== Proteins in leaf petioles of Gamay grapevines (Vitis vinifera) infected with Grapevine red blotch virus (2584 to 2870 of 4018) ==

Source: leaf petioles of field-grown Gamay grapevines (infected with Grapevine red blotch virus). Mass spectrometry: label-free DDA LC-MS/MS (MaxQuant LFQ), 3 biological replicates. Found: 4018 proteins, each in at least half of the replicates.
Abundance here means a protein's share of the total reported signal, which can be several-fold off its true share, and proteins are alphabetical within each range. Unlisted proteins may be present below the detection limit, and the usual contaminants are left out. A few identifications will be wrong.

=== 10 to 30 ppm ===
Gene name,Name
26N20_100,Ethanolamine-phosphate cytidylyltransferase
A2SXS2,Uricase
CTr8,Copper transporter
grip32,Putative ripening-related protein
nad7,NADH dehydrogenase subunit 7
petB,Cytochrome b6
rps11,Small ribosomal subunit protein uS11c
rps12-A,Small ribosomal subunit protein uS12cz/uS12cy
VITISV_005303,Protein plant cadmium resistance 2
VITISV_005654,"4-hydroxy-3-methylbut-2-en-1-yl diphosphate synthase (ferredoxin), chloroplastic"
VITISV_006634,Uncharacterized protein
VITISV_007276,Calcium-transporting ATPase
VITISV_008490,Reverse transcriptase domain-containing protein
VITISV_010071,Nucleoid-associated protein
VITISV_011720,Receptor-like serine/threonine-protein kinase
VITISV_012719,inorganic diphosphatase
VITISV_014852,UBA domain-containing protein
VITISV_015517,AAA+ ATPase domain-containing protein
VITISV_017571,UDP-glycosyltransferases domain-containing protein
VITISV_019361,SMP-30/Gluconolactonase/LRE-like region domain-containing protein
VITISV_019712,acetate--CoA ligase
VITISV_021204,Transmembrane protein 214-A
VITISV_022298,Glycosyltransferase
VITISV_022646,RRM domain-containing protein
VITISV_023445,SHSP domain-containing protein
VITISV_023986,Beta-glucosidase BoGH3B
VITISV_024712,Protein EXORDIUM-like 2
VITISV_026523,Uncharacterized protein
VITISV_027797,Lactoylglutathione lyase
VITISV_027891,GDP-fucose protein O-fucosyltransferase 2
VITISV_029498,Abscisic acid receptor PYL8
VITISV_030019,Urease accessory protein G
VITISV_034305,AT-hook motif nuclear-localized protein
VITISV_034615,PB1 domain-containing protein
VITISV_036125,Mce/MlaD domain-containing protein
VITISV_038240,3-ketoacyl-CoA synthase
VITISV_041203,V-type proton ATPase subunit S1/VOA1 transmembrane domain-containing protein
VITISV_042800,Annexin
VIT_00s0181g00180,"Chlorophyll a-b binding protein, chloroplastic"
VIT_00s0220g00180,beta-N-acetylhexosaminidase
VIT_00s0270g00130,Cysteine-rich receptor-like protein kinase 2
VIT_00s0313g00080,Kinesin motor domain-containing protein
VIT_00s0324g00030,Wall-associated receptor kinase galacturonan-binding domain-containing protein
VIT_00s0499g00030,Acyl-[acyl-carrier-protein] desaturase
VIT_00s0558g00030,Lysosomal Pro-X carboxypeptidase
VIT_00s0657g00010,Branched-chain amino acid aminotransferase
VIT_00s0734g00030,Uncharacterized protein
VIT_00s1274g00010,Protein heat-stress-associated 32
VIT_01s0010g01810,Uncharacterized protein
VIT_01s0010g02670,3-oxoacyl-[acyl-carrier-protein] reductase
VIT_01s0010g03370,60S ribosomal protein L17-2
VIT_01s0011g00820,Remorin C-terminal domain-containing protein
VIT_01s0011g01370,Thioredoxin domain-containing protein
VIT_01s0011g02740,phosphoenolpyruvate carboxylase
VIT_01s0011g06290,acid phosphatase
VIT_01s0137g00630,Alpha-galactosidase
VIT_01s0150g00100,Ubiquitin thioesterase
VIT_01s0150g00270,Glycosyl transferase
VIT_02s0012g00750,Haloacid dehalogenase-like hydrolase domain-containing protein Sgpp
VIT_02s0012g00910,MHD domain-containing protein
VIT_02s0012g02530,phosphomevalonate kinase
VIT_02s0012g02790,Secretory carrier-associated membrane protein
VIT_02s0025g01410,Long-chain-fatty-acid--CoA ligase
VIT_02s0025g02340,UBX domain-containing protein
VIT_02s0025g02430,HpcH/HpaI aldolase/citrate lyase domain-containing protein
VIT_02s0025g02440,Uncharacterized protein
VIT_02s0025g04280,Thaumatin-like protein
VIT_02s0025g04330,Thaumatin-like protein
VIT_02s0025g05140,ATP-dependent Clp protease proteolytic subunit
VIT_02s0087g00690,AP-4 complex subunit epsilon
VIT_02s0087g01020,Cysteine-rich receptor-like protein kinase 10
VIT_03s0017g00680,UDP-glucuronate decarboxylase
VIT_03s0038g00740,"Epimerase family protein SDR39U1-like, chloroplastic"
VIT_03s0038g02670,Uncharacterized protein
VIT_03s0038g03250,NmrA-like domain-containing protein
VIT_03s0038g04010,Damage-control phosphatase ARMT1-like metal-binding domain-containing protein
VIT_03s0038g04750,UspA domain-containing protein
VIT_03s0063g00780,Alpha/beta hydrolase fold-3 domain-containing protein
VIT_03s0063g00850,RRM domain-containing protein
VIT_03s0063g02060,Phospholipase A-2-activating protein
VIT_03s0097g00510,Oligopeptide transporter 4
VIT_04s0008g00200,tryptophan--tRNA ligase
VIT_04s0008g01190,NAD-dependent epimerase/dehydratase domain-containing protein
VIT_04s0008g03640,L-gulonolactone oxidase
VIT_04s0008g05030,GTP-binding nuclear protein
VIT_04s0008g05180,Uncharacterized protein
VIT_04s0008g05920,Golgi SNAP receptor complex member 1
VIT_04s0008g05990,threonine synthase
VIT_04s0008g06570,Chorismate mutase
VIT_04s0023g00860,Ketoreductase domain-containing protein
VIT_04s0023g01970,Glucose-6-phosphate 1-epimerase
VIT_04s0023g02870,Leucine-rich repeat-containing N-terminal plant-type domain-containing protein
VIT_04s0023g03200,Peptide methionine sulfoxide reductase A5
VIT_04s0023g03820,"3-dehydroquinate synthase, chloroplastic"
VIT_04s0043g00380,LOW protein: ammonium transporter 1-like protein
VIT_04s0044g00190,Enoyl reductase (ER) domain-containing protein
VIT_04s0044g00550,"Carbamoyl phosphate synthase small chain, chloroplastic"
VIT_04s0044g01000,pectinesterase
VIT_05s0020g01370,Uncharacterized protein
VIT_05s0020g01400,C2 domain-containing protein
VIT_05s0020g02310,"pyruvate, phosphate dikinase"
VIT_05s0020g02840,3-dehydrosphinganine reductase
VIT_05s0020g03460,XS domain-containing protein
VIT_05s0020g04210,sulfate adenylyltransferase
VIT_05s0062g00830,S1 motif domain-containing protein
VIT_05s0062g01000,NADP-dependent oxidoreductase domain-containing protein
VIT_05s0077g00030,Ammonium transporter
VIT_05s0077g01570,Bet v I/Major latex protein domain-containing protein
VIT_05s0077g01840,Ribosomal protein L19
VIT_05s0077g02040,Fumarylacetoacetase-like C-terminal domain-containing protein
VIT_05s0094g00220,chitinase
VIT_05s0094g00490,Selenoprotein F
VIT_05s0094g00930,HotDog ACOT-type domain-containing protein
VIT_06s0004g01650,Alpha-L-arabinofuranosidase B arabinose-binding domain-containing protein
VIT_06s0004g02220,RRM domain-containing protein
VIT_06s0004g03000,glutaminase
VIT_06s0004g03640,"Enoyl-[acyl-carrier-protein] reductase, mitochondrial"
VIT_06s0004g05030,AAA+ ATPase domain-containing protein
VIT_06s0004g05900,phosphopyruvate hydratase
VIT_06s0004g06020,"Alpha-1,4 glucan phosphorylase"
VIT_06s0004g06040,Major facilitator superfamily (MFS) profile domain-containing protein
VIT_06s0004g06920,CBM20 domain-containing protein
VIT_06s0009g02230,Cysteine proteinase inhibitor
VIT_06s0061g00670,Short-chain dehydrogenase/reductase
VIT_06s0080g00310,AB hydrolase-1 domain-containing protein
VIT_07s0005g00830,Subtilisin-like protease SBT1.5
VIT_07s0005g00890,Polygalacturonase
VIT_07s0005g01820,NIF system FeS cluster assembly NifU C-terminal domain-containing protein
VIT_07s0005g02540,Protoporphyrinogen oxidase
VIT_07s0005g06600,Uncharacterized protein
VIT_07s0031g01150,Peptidylprolyl isomerase
VIT_07s0031g02500,Transcriptional coactivator p15 (PC4) C-terminal domain-containing protein
VIT_07s0104g00200,Uncharacterized protein
VIT_07s0129g00320,Formamidase
VIT_07s0129g00930,Uncharacterized protein
VIT_07s0130g00140,Thioesterase domain-containing protein
VIT_07s0130g00420,Uncharacterized protein
VIT_07s0141g00310,Phosphoribulokinase/uridine kinase domain-containing protein
VIT_07s0151g00500,non-specific serine/threonine protein kinase
VIT_07s0151g00750,Rhodanese domain-containing protein
VIT_07s0151g01060,Chalcone isomerase domain-containing protein
VIT_08s0007g02030,Amino acid transporter transmembrane domain-containing protein
VIT_08s0007g02470,Aspartic proteinase nepenthesin-2
VIT_08s0007g03750,"1,4-alpha-glucan branching enzyme"
VIT_08s0007g04710,Matrin-type domain-containing protein
VIT_08s0007g04750,Ras-related protein RABE1c
VIT_08s0007g04870,Glycine-rich RNA-binding protein RZ1C
VIT_08s0007g05260,glutamate synthase (ferredoxin)
VIT_08s0007g05600,Pyrroline-5-carboxylate reductase
VIT_08s0007g06400,C3H1-type domain-containing protein
VIT_08s0007g07070,RNA helicase
VIT_08s0007g07880,Rhamnogalacturonase A/B/Epimerase-like pectate lyase domain-containing protein
VIT_08s0040g01150,Protein groES
VIT_08s0040g02010,FAS1 domain-containing protein
VIT_08s0040g02340,Glycosyltransferases
VIT_08s0056g00030,Nudix hydrolase domain-containing protein
VIT_08s0056g00910,Arf-GAP domain-containing protein
VIT_08s0058g00130,BAG family molecular chaperone regulator 4
VIT_08s0058g00320,E1 ubiquitin-activating enzyme
VIT_08s0058g00640,Patellin-6
VIT_08s0058g00990,Peroxidase
VIT_08s0058g01310,Elongation factor P
VIT_08s0058g01330,DUF7356 domain-containing protein
VIT_08s0058g01370,GOST seven transmembrane domain-containing protein
VIT_08s0105g00300,Phosphoinositide phospholipase C
VIT_09s0002g00880,RRM domain-containing protein
VIT_09s0002g01550,phospholipid:diacylglycerol acyltransferase
VIT_09s0002g01640,G-patch domain-containing protein
VIT_09s0002g01650,Survival protein SurE-like phosphatase/nucleotidase domain-containing protein
VIT_09s0002g06120,Lipoyl-binding domain-containing protein
VIT_09s0002g09050,Mitochondrial glycoprotein
VIT_09s0018g01600,Nudix hydrolase domain-containing protein
VIT_09s0018g01700,Protein HEADING DATE REPRESSOR 1
VIT_09s0018g01880,RRM domain-containing protein
VIT_09s0054g00600,CREG-like beta-barrel domain-containing protein
VIT_09s0054g01880,Ubiquitin-like domain-containing protein
VIT_09s0070g00240,cinnamoyl-CoA reductase
VIT_10s0003g00670,Apoptosis inhibitor 5-like protein API5
VIT_10s0003g00880,Nudix hydrolase domain-containing protein
VIT_10s0003g01060,Uncharacterized protein
VIT_10s0003g01280,Protein light-dependent short hypocotyls 10
VIT_10s0003g02200,Protein FLX-like 1
VIT_10s0003g02580,ABC transporter B family member 9
VIT_10s0003g05390,FAD-binding PCMH-type domain-containing protein
VIT_10s0092g00170,Subtilisin-like protease SBT2.2
VIT_11s0016g00700,RRM domain-containing protein
VIT_11s0016g02280,Glycine cleavage system P protein
VIT_11s0016g02350,Methyltransferase type 11 domain-containing protein
VIT_11s0016g02570,phospholipase A2
VIT_11s0016g02720,Vacuolar protein sorting-associated protein 32-like 2
VIT_11s0016g03530,DNA-directed RNA polymerases II and IV subunit 5A
VIT_11s0016g05470,Nuclear pore complex protein NUP1
VIT_11s0052g00260,Glycolipid transfer protein domain-containing protein
VIT_11s0103g00300,Metaxin
VIT_11s0118g00810,Peptidyl-prolyl cis-trans isomerase
VIT_12s0028g01370,Uncharacterized protein
VIT_12s0028g03370,"Tryptophan--tRNA ligase, cytoplasmic"
VIT_12s0028g03490,"Dihydroorotase, mitochondrial"
VIT_12s0034g01010,WIBG Mago-binding domain-containing protein
VIT_12s0034g01180,Plastid lipid-associated protein/fibrillin conserved domain-containing protein
VIT_12s0035g00620,BZIP domain-containing protein
VIT_12s0035g01910,SHSP domain-containing protein
VIT_12s0035g02110,Glutathione transferase
VIT_12s0057g00010,Diacylglycerol kinase
VIT_12s0057g00700,X8 domain-containing protein
VIT_12s0121g00230,Fibronectin type III-like domain-containing protein
VIT_12s0134g00510,Cytochrome b6-f complex iron-sulfur subunit
VIT_12s0142g00580,Endoplasmic reticulum-Golgi intermediate compartment protein 3
VIT_13s0019g01900,Peptidylprolyl isomerase
VIT_13s0019g02020,Thaumatin-like protein
VIT_13s0019g02050,"Ribulose bisphosphate carboxylase/oxygenase activase, chloroplastic"
VIT_13s0019g02550,Cucumisin
VIT_13s0019g04540,Putative acetyltransferase NATA1-like
VIT_13s0047g00200,CO(2)-response secreted protease
VIT_13s0064g01190,RRM domain-containing protein
VIT_13s0067g00180,hydroxyacylglutathione hydrolase
VIT_13s0067g01990,PX domain-containing protein
VIT_13s0067g02210,Alpha-soluble NSF attachment protein
VIT_13s0067g02930,Expansin
VIT_13s0067g03210,ABC1 atypical kinase-like domain-containing protein
VIT_13s0073g00170,Exocyst subunit Exo70 family protein
VIT_13s0074g00230,Uncharacterized protein
VIT_13s0084g00850,NAD(P)H dehydrogenase (quinone)
VIT_13s0106g00250,GDSL esterase/lipase
VIT_13s0156g00360,ENT domain-containing protein
VIT_13s0156g00640,non-specific serine/threonine protein kinase
VIT_14s0006g00380,Nicastrin
VIT_14s0006g02010,cAMP-regulated phosphoprotein 19-related protein
VIT_14s0060g00680,GDSL esterase/lipase
VIT_14s0060g00990,3'-5' exonuclease domain-containing protein
VIT_14s0060g01510,Importin subunit alpha
VIT_14s0066g01890,SAM domain-containing protein
VIT_14s0068g00310,G3BP-like protein
VIT_14s0068g02110,Sulfite oxidase
VIT_14s0068g02160,"30S ribosomal protein S21, chloroplastic"
VIT_14s0108g00150,DUF4005 domain-containing protein
VIT_14s0108g00440,Tubulin alpha chain
VIT_14s0108g00580,PDZ domain-containing protein
VIT_14s0108g00590,AAA+ ATPase domain-containing protein
VIT_14s0108g01370,Saccharopine dehydrogenase NADP binding domain-containing protein
VIT_15s0045g00310,cyclin-dependent kinase
VIT_15s0045g00630,Small ribosomal subunit protein uS15c
VIT_15s0046g02270,Uncharacterized protein
VIT_15s0046g03200,RNA helicase
VIT_15s0048g00750,4-hydroxy-tetrahydrodipicolinate synthase
VIT_15s0048g00960,Transducin beta-like protein 2
VIT_15s0048g01100,ATPase ASNA1 homolog
VIT_15s0048g02560,RRM domain-containing protein
VIT_15s0048g02610,60S acidic ribosomal protein P1
VIT_16s0022g00450,Cell number regulator 6
VIT_16s0022g02070,Iron-binding zinc finger CDGSH type domain-containing protein
VIT_16s0022g02170,alpha-L-fucosidase
VIT_16s0022g02200,Subtilisin-like protease SBT1.3
VIT_16s0039g00990,glutathione transferase
VIT_16s0050g00600,SLH domain-containing protein
VIT_16s0100g01210,SIS domain-containing protein
VIT_17s0000g00010,Stress up-regulated Nod 19
VIT_17s0000g00610,E2 ubiquitin-conjugating enzyme
VIT_17s0000g01270,Ubiquitin-like 1-activating enzyme E1A
VIT_17s0000g01720,Nucleolar protein 56
VIT_17s0000g02010,Protein kinase domain-containing protein
VIT_17s0000g02240,Ubiquitin-like domain-containing protein
VIT_17s0000g03970,Protein CASP
VIT_17s0000g06350,"Chlorophyll a-b binding protein, chloroplastic"
VIT_17s0000g08630,"Complex I assembly factor TIMMDC1, mitochondrial"
VIT_17s0000g08640,Wall-associated receptor kinase C-terminal domain-containing protein
VIT_17s0000g08670,Glutaredoxin domain-containing protein
VIT_17s0000g09230,Plant intracellular Ras-group-related LRR protein 9
VIT_18s0001g01560,Uncharacterized protein
VIT_18s0001g04980,Uncharacterized protein
VIT_18s0001g09570,NADP-dependent oxidoreductase domain-containing protein
VIT_18s0001g10510,"Thioredoxin-like 4, chloroplastic"
VIT_18s0001g10520,Non-specific lipid-transfer protein-like 1
VIT_18s0001g12000,"Geranylgeranyl pyrophosphate synthase, chloroplastic"
VIT_18s0001g13870,DUF4005 domain-containing protein
VIT_18s0001g14010,sulfate adenylyltransferase
VIT_18s0041g02220,Uncharacterized protein
VIT_18s0072g00310,RRM domain-containing protein
VIT_18s0072g00510,SHSP domain-containing protein
VIT_18s0075g00210,Thioredoxin domain-containing protein
VIT_18s0122g01190,Uncharacterized protein
VIT_19s0014g01900,Protein transport protein Sec24-like
VIT_19s0014g02390,Uncharacterized protein
VIT_19s0014g03330,PPIase cyclophilin-type domain-containing protein
VIT_19s0015g00180,Isopentenyl-diphosphate delta-isomerase
VIT_19s0085g00850,ALA-interacting subunit
VIT_19s0085g01000,RING-type domain-containing protein